Title: Mus musculus Dnah6, Dynein, axonemal, heavy chain 6

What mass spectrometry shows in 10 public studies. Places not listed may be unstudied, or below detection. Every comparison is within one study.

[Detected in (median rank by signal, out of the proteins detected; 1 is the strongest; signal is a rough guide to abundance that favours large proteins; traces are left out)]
- sperm | #380 of 4600 (2 studies, 370 to 380)
- forearm bone | #510 of 6400 (1 study)
- femur | #550 of 6200 (1 study)
- calvaria | #530 of 4600 (1 study)
- pelvis | #610 of 6100 (1 study)
- medial prefrontal cortex | #1600 of 2400 (1 study)
- prefrontal cortex | #3200 of 5100 (1 study)
- hippocampus | #3700 of 5800 (1 study)
- lung | #4900 of 9700 (1 study)
- brain endothelial cells | #4800 of 7200 (1 study)
- forebrain | #5200 of 7600 (1 study)

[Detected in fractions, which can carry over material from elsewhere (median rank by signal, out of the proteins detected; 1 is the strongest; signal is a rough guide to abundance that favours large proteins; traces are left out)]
- liver, nucleus | #300 of 2800 (1 study)
- liver, pericentric heterochromatin | #280 of 2100 (1 study)
- brain, pericentric heterochromatin | #440 of 2800 (1 study)